## TFS1 (Carboxypeptidase Y inhibitor), Saccharomyces cerevisiae

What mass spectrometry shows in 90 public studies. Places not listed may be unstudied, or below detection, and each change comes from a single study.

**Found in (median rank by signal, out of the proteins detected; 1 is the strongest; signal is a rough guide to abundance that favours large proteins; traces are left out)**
colonies: rank 290 of 2500 (1 study)
meiotic cells: rank 530 of 2600 (1 study)
yeast bread (Triticum aestivum with Saccharomyces cerevisiae): rank 450 of 1400 (1 study)
cultured cells: rank 770 of 2900 (76 studies, middle half 440 to 1200)

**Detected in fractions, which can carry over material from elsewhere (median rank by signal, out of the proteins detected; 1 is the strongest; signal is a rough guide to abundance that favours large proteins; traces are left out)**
cultured cells, soluble fraction: rank 800 of 2700 (1 study)

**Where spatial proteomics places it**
cytosol: yeast cells

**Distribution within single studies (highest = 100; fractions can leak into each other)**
fractions of cultured cells: 50 kDa filter retentate 100, 100 kDa filter retentate 79, 30 kDa filter retentate 6

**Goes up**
tunicamycin (4 h) vs untreated, in wild-type Saccharomyces cerevisiae cells grown in SCD medium: quantified only in WT tunicamycin 4 h (n=4)
rpn4 deletion vs wild type, both untreated, in wild-type Saccharomyces cerevisiae cells grown in SCD medium: quantified only in rpn4 untreated (n=4)
tunicamycin (4 h) vs untreated, in rpn4 deletion cells, in wild-type Saccharomyces cerevisiae cells grown in SCD medium: 9.4x (n=4)
37 °C for 30 min vs 25 °C, in Saccharomyces cerevisiae cultures (total lysate): 4.3x (n=3)
42 °C for 30 min vs 25 °C, in Saccharomyces cerevisiae cultures (total lysate): 4.6x (n=3)
37 °C for 30 min vs 25 °C, in soluble fraction of Saccharomyces cerevisiae cultures: 8x (n=6)
42 °C for 30 min vs 25 °C, in soluble fraction of Saccharomyces cerevisiae cultures: 4.8x (n=6); this study has 2 more such comparisons
NatA knockout vs wild type, both grown on glycerol, in BY4741 yeast cells: 2x (n=3)
ups1Δ vs wild type, in Saccharomyces cerevisiae cells grown in synthetic complete glucose medium: 2.1x (n=4)
42 °C for 60 min vs 25 °C, wild type, in Saccharomyces cerevisiae cells: 13x (n=3)
37 °C for 60 min vs 25 °C, wild type, in Saccharomyces cerevisiae cells: 14x (n=3)
42 °C for 30 min vs 25 °C, control strain, in Saccharomyces cerevisiae anchor-away strain cells: 9.6x (n=3)
H2O2 (0.4 mM, 1 h) vs unstressed, eIF4G1-only strain, in Saccharomyces cerevisiae homogenic eIF4G1-only strain cells grown in SCD medium: 1.7x (n=4)
41°C for 4 h vs 25°C, in wild-type, in Saccharomyces cerevisiae BY4741 cells grown in YPD: 5.6x (n=3)
heat stress (39 C) vs unstressed, supernatant fraction, in high-speed sedimentation fractions of cross-linked lysate of Saccharomyces cerevisiae cells expressing Myc-tagged Tpk3: 11x (n=3)
2 h glycerol at 37°C vs glucose, wild type, in Saccharomyces cerevisiae BY4741 cells: 4.6x (n=4)
8 mM DTT (2 h) vs untreated, in whole-cell homogenate of Saccharomyces cerevisiae (strain SSY122) cells grown in SCD medium: 6.1x (n=3)
2 ug/ml tunicamycin (3 h) vs untreated, in whole-cell homogenate of Saccharomyces cerevisiae (strain SSY122) cells grown in SCD medium: 7.8x (n=3)
ethanol vs glucose as carbon source, wild type, in Saccharomyces cerevisiae cells: 5.2x (n=4)
PSD1 overexpression import stress vs no stress, in whole-cell lysates of W303 yeast expressing V5-Pdr3: 1.6x (n=3)
prior heat shock vs no heat shock, 1 h glucose starvation, in haploid Saccharomyces cerevisiae cells grown in SCD medium: 5.9x (n=4)
prior heat shock vs no heat shock, 20 h glucose starvation, in haploid Saccharomyces cerevisiae cells grown in SCD medium: 5.4x (n=4)
prior heat shock vs no heat shock, 1 h glucose starvation with antimycin A, in haploid Saccharomyces cerevisiae cells grown in SCD medium: 3.2x (n=4)
prior heat shock vs no heat shock, 20 h glucose starvation with antimycin A, in haploid Saccharomyces cerevisiae cells grown in SCD medium: 4.8x (n=4)
37 °C vs 23 °C in wild type, in mitochondria isolated from Saccharomyces cerevisiae YPH499 cells: 4.7x (n=4)

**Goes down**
psr1 psr2 double deletion vs wild type, in Saccharomyces cerevisiae P1 strain colonies grown 4 days on GMA medium: 1.6x (n=3)
nitrogen limitation (C/N 30) vs carbon limitation, in Saccharomyces cerevisiae chemostat cultures at dilution rate 0.2 per hour: 1.6x (n=2)
nitrogen limitation (C/N 50) vs carbon limitation, in Saccharomyces cerevisiae chemostat cultures at dilution rate 0.2 per hour: 1.5x (n=2)
Hsf1 depletion with Msn2/Msn4 deletion vs wild type, at 37 °C for 60 min, in Saccharomyces cerevisiae cells: 7.1x (n=3)
Hsf1 depletion with Msn2/Msn4 deletion vs wild type, at 42 °C for 60 min, in Saccharomyces cerevisiae cells: 190x (n=3)
Hsf1 depletion with Msn2/Msn4 deletion vs wild type, at 25 °C, in Saccharomyces cerevisiae cells: 21x (n=3)
Hsf1 depletion with Msn2/Msn4 deletion vs control strain, at 37 °C for 30 min, in Saccharomyces cerevisiae anchor-away strain cells: 48x (n=3)
2 h recovery vs YPE growth, wild type, in Saccharomyces cerevisiae cells: 2x (n=3)
pho81 deletion vs wild type, both under phosphate starvation, in Saccharomyces cerevisiae W303-derived yeast cells: 2.4x (n=3)
atg13 pho81 double deletion vs wild type, both under phosphate starvation, in Saccharomyces cerevisiae W303-derived yeast cells: 2.4x (n=3)
atg13 deletion vs wild type, both under nitrogen starvation, in Saccharomyces cerevisiae W303-derived yeast cells: 1.7x (n=3)
atg13 pho81 double deletion vs wild type, both under nitrogen starvation, in Saccharomyces cerevisiae W303-derived yeast cells: 1.9x (n=3)
oleate vs glucose as carbon source, in whole cells of Saccharomyces cerevisiae strain BY4741: 3.1x (n=4)

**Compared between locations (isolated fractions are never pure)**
Elo3-isolated ER membranes vs whole cell lysate, in Saccharomyces cerevisiae cells expressing Elo3 bait grown in SCD complete medium: 7.4x lower (n=3)
Rtn1-isolated ER membranes vs whole cell lysate, in Saccharomyces cerevisiae cells expressing Rtn1 bait grown in SCD complete medium: 36x lower (n=3)

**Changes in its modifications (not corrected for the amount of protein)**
S59 phosphorylation (P14306): 8 days of starvation vs exponential growth, both untreated, in Saccharomyces cerevisiae cells grown in SD medium: quantified only in day 8 untreated (n=3)
T192 phosphorylation (P14306): 8 days of starvation vs exponential growth, both untreated, in Saccharomyces cerevisiae cells grown in SD medium: quantified only in day 8 untreated (n=3)